TG 56:7

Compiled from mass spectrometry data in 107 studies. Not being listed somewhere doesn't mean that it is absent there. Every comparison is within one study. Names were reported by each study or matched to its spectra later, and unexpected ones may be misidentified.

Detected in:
* blood plasma (Homo sapiens); 18 studies
* liver (Mus musculus); 9 studies
* blood plasma (Mus musculus); 8 studies
* blood serum (Homo sapiens); 6 studies
* cerebral cortex (Mus musculus); 4 studies
* blood plasma (Rattus norvegicus); 4 studies
* subcutaneous adipose tissue (Homo sapiens); 3 studies
* feces (Homo sapiens); 3 studies
* kidney (Mus musculus); 3 studies
* retina (Mus musculus); 3 studies
* sciatic nerve (Mus musculus); 3 studies
* breast cancer cell lines (Homo sapiens); 2 studies
* kidney cancer cell lines (Homo sapiens); 2 studies
* liver cancer cell lines (Homo sapiens); 2 studies
* prostate cancer cell lines (Homo sapiens); 2 studies
* stomach cancer cell lines (Homo sapiens); 2 studies
* thyroid cancer cells (Homo sapiens); 2 studies
* urinary tract cancer cells (Homo sapiens); 2 studies
* visceral adipose tissue (Homo sapiens); 2 studies
* Huh-7 Lok cells (Homo sapiens); 2 studies
* heart (Mus musculus); 2 studies
* skeletal muscle (Mus musculus); 2 studies
* basal ganglia (Mus musculus); 2 studies
* cerebellum (Mus musculus); 2 studies
* hippocampus (Mus musculus); 2 studies
* hypothalamus (Mus musculus); 2 studies
* medulla (Mus musculus); 2 studies
* midbrain (Mus musculus); 2 studies
* olfactory bulb (Mus musculus); 2 studies
* pons (Mus musculus); 2 studies
* thalamus (Mus musculus); 2 studies
* lung airways (Mus musculus); 2 studies
* blood serum (Mus musculus); 2 studies
* liver (Rattus norvegicus); 2 studies
* eggs (Aedes albopictus); 1 study
* seed (Arabidopsis thaliana); 1 study
* follicular fluid (Bos taurus); 1 study
* duodenum (Canis lupus familiaris); 1 study
* ileum (Canis lupus familiaris); 1 study
* autonomic ganglia cancer cell lines (Homo sapiens); 1 study
* biliary tract cancer cell lines (Homo sapiens); 1 study
* bone cancer cell lines (Homo sapiens); 1 study
* central nervous system cancer cell lines (Homo sapiens); 1 study
* endometrium cancer cell lines (Homo sapiens); 1 study
* haematopoietic and lymphoid cancer cell lines (Homo sapiens); 1 study
* large intestine cancer cell lines (Homo sapiens); 1 study
* lung cancer cell lines (Homo sapiens); 1 study
* esophagus cancer cell lines (Homo sapiens); 1 study
* ovary cancer cell lines (Homo sapiens); 1 study
* pancreas cancer cell lines (Homo sapiens); 1 study
* pleura cancer cell lines (Homo sapiens); 1 study
* salivary gland cancer cell lines (Homo sapiens); 1 study
* skin cancer cell lines (Homo sapiens); 1 study
* soft tissue cancer cell lines (Homo sapiens); 1 study
* upper aerodigestive tract cancer cell lines (Homo sapiens); 1 study
* MDA-MB-468 cells (Homo sapiens); 1 study
* adipocytes (Homo sapiens); 1 study
* urine (Homo sapiens); 1 study
* bronchoalveolar lavage fluid (Homo sapiens); 1 study
* dried blood spots (Homo sapiens); 1 study
* Huh7 cells (Homo sapiens); 1 study
* GSC 8-11 cells (Homo sapiens); 1 study
* pancreatic cyst fluid (Homo sapiens); 1 study
* skeletal muscle (Homo sapiens); 1 study
* muscle (Homo sapiens); 1 study
* AML cell lines (Homo sapiens); 1 study
* B-cell ALL cell lines (Homo sapiens); 1 study
* B-cell lymphoma cell lines (Homo sapiens); 1 study
* CML cell lines (Homo sapiens); 1 study
* Ewing sarcoma cell lines (Homo sapiens); 1 study
* T-cell ALL cell lines (Homo sapiens); 1 study
* T-cell lymphoma cell lines (Homo sapiens); 1 study
* bile duct cancer cell lines (Homo sapiens); 1 study
* chondrosarcoma cell lines (Homo sapiens); 1 study
* colorectal cancer cell lines (Homo sapiens); 1 study
* endometrial cancer cell lines (Homo sapiens); 1 study
* esophageal cancer cell lines (Homo sapiens); 1 study
* giant cell tumor cells (Homo sapiens); 1 study
* glioma cells (Homo sapiens); 1 study
* other leukemia cell lines (Homo sapiens); 1 study
* NSCLC cell lines (Homo sapiens); 1 study
* small cell lung cancer cells (Homo sapiens); 1 study
* Burkitt lymphoma cell lines (Homo sapiens); 1 study
* diffuse large B-cell lymphoma cell lines (Homo sapiens); 1 study
* Hodgkin lymphoma cell lines (Homo sapiens); 1 study
* medulloblastoma cell lines (Homo sapiens); 1 study
* melanoma cell lines (Homo sapiens); 1 study
* mesothelioma cell lines (Homo sapiens); 1 study
* multiple myeloma cells (Homo sapiens); 1 study
* neuroblastoma cell lines (Homo sapiens); 1 study
* osteosarcoma cell lines (Homo sapiens); 1 study
* ovarian cancer cell lines (Homo sapiens); 1 study
* pancreatic cancer cell lines (Homo sapiens); 1 study
* soft tissue sarcoma cells (Homo sapiens); 1 study
* upper aerodigestive cancer cells (Homo sapiens); 1 study
* K562 cells (Homo sapiens); 1 study
* tongue (Homo sapiens); 1 study
* BT-549 cells (Homo sapiens); 1 study
* liver (Homo sapiens); 1 study
* prostate (Homo sapiens); 1 study
* BE(2) cells (Homo sapiens); 1 study
* CHLA-122 cells (Homo sapiens); 1 study
* CHLA-15 cells (Homo sapiens); 1 study
* hepatocytes (Homo sapiens); 1 study
* HCT116 cells (Homo sapiens); 1 study
* brain organoids (Homo sapiens); 1 study
* thyroid (Homo sapiens); 1 study
* hippocampus (Homo sapiens); 1 study
* aortic valve (Homo sapiens); 1 study
* frontal cortex (Homo sapiens); 1 study
* Hep3B cells (Homo sapiens); 1 study
* HT-1080 cells (Homo sapiens); 1 study
* A549 cells (Homo sapiens); 1 study
* juvenile whole animal (Metacarcinus magister); 1 study
* proximal small intestine (Mus musculus); 1 study
* distal small intestine (Mus musculus); 1 study
* gastric antrum (Mus musculus); 1 study
* gastric corpus (Mus musculus); 1 study
* dorsal root ganglion (Mus musculus); 1 study
* macrophages (Mus musculus); 1 study
* epididymal adipose tissue (Mus musculus); 1 study
* blood serum (Mus musculus with Toxoplasma gondii); 1 study
* heart ventricle (Mus musculus); 1 study
* MC38 tumor (Mus musculus); 1 study
* visceral adipose tissue (Mus musculus); 1 study
* CD4+ T cells (Mus musculus); 1 study
* portal vein plasma (Mus musculus); 1 study
* cecal contents (Mus musculus); 1 study
* supraspinatus muscle (Rattus norvegicus); 1 study
* distal colon (Rattus norvegicus); 1 study
* colon (Rattus norvegicus); 1 study
* intestinal neoplasm (Rattus norvegicus); 1 study
* blood serum (Rattus norvegicus); 1 study
* gastrocnemius muscle (Rattus norvegicus); 1 study
* heart (Rattus norvegicus); 1 study
* kidney (Rattus norvegicus); 1 study
* lung (Rattus norvegicus); 1 study
* fruit (Solanum lycopersicum); 1 study
* feces (microbial community with Homo sapiens); 1 study

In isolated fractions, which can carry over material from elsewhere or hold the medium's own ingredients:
* corpus luteum, lipid droplets (Bos taurus); 1 study
* culture medium (Homo sapiens); 1 study
* blood plasma, HDL (Homo sapiens); 1 study
* skeletal muscle, mitochondria (Homo sapiens); 1 study
* frontal cortex, extracellular vesicles (Homo sapiens); 1 study
* gastric antrum, isolated glands (Mus musculus); 1 study
* gastric corpus, isolated glands (Mus musculus); 1 study
* kidney cortex, mitochondria (Rattus norvegicus); 1 study

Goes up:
* 20% FBS vs 10% FBS — human A549 lung adenocarcinoma cells — 1.8× (n=6)
* calcific vs mildly diseased section — tricuspid aortic valve tissue from female patients with fibro-calcific aortic valve disease — 1.8× (n=6)
* streptozotocin-induced diabetes (16 weeks) vs non-diabetic vehicle — blood plasma of adult male FVB/NJ mice — 2.1× (n=6)
* fasted vs fed in TgL mice after tamoxifen — serum of adult mice — 1.8× (n=4)
* PTEN and TP53 knockout vs wild type, both 1 month old — human iPSC-derived brain organoids — 2× (n=5)
* PTEN, TP53, CDKN2A and CDKN2B knockout vs wild type, both 1 month old — human iPSC-derived brain organoids — 2.5× (n=5)
* PTEN and TP53 knockout vs wild type, both 4 months old — human iPSC-derived brain organoids — 3.7× (n=5)
* PTEN, TP53, CDKN2A and CDKN2B knockout vs wild type, both 4 months old — human iPSC-derived brain organoids — 3.5× (n=5)
* eleostearic acid (25 µM, 8 h) vs vehicle, both with non-targeting siRNA — human BT-549 breast cancer cells — 1.9× (n=3)
* eleostearic acid (25 µM, 8 h) vs vehicle, both with ACSL1 siRNA — human BT-549 breast cancer cells — 1.6× (n=3)
* fish oil vs control — colon of rats — 4.4× (n=3)
* fish oil vs no fish oil, both with AOM — colon of rats — 4.3× (n=3)
* fish oil vs no fish oil, without tumor — distal colon of rats — 3.6× (n=3)
* fish oil vs no fish oil, with tumor — distal colon of rats — 4.5× (n=3)
* high-fat diet vs control diet, at 16 weeks — dorsal root ganglia of male C57BL/6 mice — 4.4× (n=10)
* high-fat diet vs control diet, at 24 weeks — dorsal root ganglia of male C57BL/6 mice — 4.6× (n=10)
* exclusive enteral nutrition diet vs omnivore diet — stool of healthy adult volunteers — 5.7× (n=10)
* outer layer of 3D spheroid vs 2D monolayer — human HCT 116 colon carcinoma cells — 17× (n=4)
* oleic acid (24 h) vs basal medium, in wild-type PNPLA3 cells — human Hep3B cells expressing wild-type PNPLA3 — 3.1× (n=12)
* oleic acid (24 h) vs basal medium, in PNPLA3(I148M) cells — human Hep3B cells expressing PNPLA3(I148M) — 2.2× (n=12)
* 1000 nM methotrexate (24 h) vs vehicle — human K562 cells — 2.1× (n=10)
* maternal high-fat diet vs maternal control diet, offspring on control diet — liver of adult male C57BL/6 mice — 7.9× (n=5)
* high-fat diet for mother and offspring vs control diet for both — liver of adult male C57BL/6 mice — 10× (n=4)
* 370 µM homocysteine for 8 h vs 100 µM methionine at 0 h — human MDA-MB-468 breast cancer cells — 1.6× (n=3)
* db/db diabetic vs db/m control — sciatic nerve of mice — 2× (n=10)
* obese vs lean, subcutaneous depot — subcutaneous white adipose tissue pools from humans — 2.4× (n=3)
* 10 days after rotator cuff tear vs before tear — left supraspinatus muscle of rats — 2.8× (n=5)
* 60 days after rotator cuff tear vs before tear — left supraspinatus muscle of rats — 3.6× (n=5)
* caPI3K transgene (heterozygous) vs non-transgenic, males — ventricles of approximately 20-week-old male FVB/N mice — 1.6× (n=9)

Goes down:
* high-fat diet with placebo vs chow diet — plasma of C57BL/6J mice from Jackson Laboratory — 2× (n=3)
* high-fat diet with placebo vs chow diet — plasma of 129S1/SvImJ mice from Jackson Laboratory — 1.8× (n=4)
* high-fat diet with placebo vs chow diet — plasma of 129S6/SvEvTac mice from Taconic Farms — 2.5× (n=4)
* after meal vs before meal, high-fat diet — blood plasma of rats fed a high-fat diet — 1.6× (n=10)
* myriocin vs no myriocin, both on trans-unsaturated high-fat diet — blood plasma of Ldlr-/- mice fed a high-fat diet enriched in trans unsaturated fatty acids — 2.1× (n=10)
* trans vs cis unsaturated high-fat diet — blood plasma of Ldlr-/- mice fed a high-fat diet enriched in trans unsaturated fatty acids vs blood plasma of Ldlr-/- mice fed a high-fat diet enriched in cis unsaturated fatty acids — 1.7× (n=10)
* alkylglycerol diet vs standard chow, in non-transgenic mice — blood plasma of 26-week-old female mice — 2.1× (n=11)
* diet reversal to 10% fat vs continued high-fat diet, at 24 weeks — dorsal root ganglia of male C57BL/6 mice — 2.9× (n=10)
* diet reversal to 10% fat vs continued high-fat diet, both with streptozotocin, at 24 weeks — dorsal root ganglia of male C57BL/6 mice — 2.8× (n=10)
* age 24 months vs birth — feces of infants and young children — 11× (n=40)
* 8 weeks of endurance training vs sedentary control — heart of adult male F344 rats — 1.5× (n=5)
* dilated cardiomyopathy vs non-transgenic, both on standard chow — ventricles of 26-week-old female mice — 2.5× (n=8)
* alkylglycerol diet vs standard chow, in dilated cardiomyopathy — ventricles of 26-week-old female mice — 2.6× (n=7)
* alkylglycerol diet vs standard chow, in non-transgenic mice — ventricles of 26-week-old female mice — 2.6× (n=11)
* dilated cardiomyopathy vs non-transgenic, both on standard chow — ventricles of 26-week-old male mice — 1.8× (n=7)
* alkylglycerol diet vs standard chow, in dilated cardiomyopathy — ventricles of 26-week-old male mice — 1.7× (n=8)
* macrophage Hif1a knockout vs wild type, maternal high-fat diet and control diet for offspring — liver of adult male C57BL/6 mice — 12× (n=5)
* trans-fatty-acid vs cis-fatty-acid high-fat diet — liver of Ldlr-/- mice — 6.3× (n=10)
* house dust mite sensitization vs saline, filtered air — microdissected lung airways of adult male BALB/c mice — 1.6× (n=8)
* dnPI3K transgene (homozygous) vs non-transgenic, females — ventricles of approximately 20-week-old female FVB/N mice — 2.9× (n=11)
* dnPI3K transgene (homozygous) vs non-transgenic, males — ventricles of approximately 20-week-old male FVB/N mice — 1.7× (n=7)

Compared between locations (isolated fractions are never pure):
* gastric corpus vs gastric antrum — Mus musculus — 2.4× lower (n=6)
* liver vs kidney, both saline-treated — Mus musculus — 2.4× higher (n=5)
* liver vs pancreas cancer cell lines — Homo sapiens — 1.7× higher (n=25)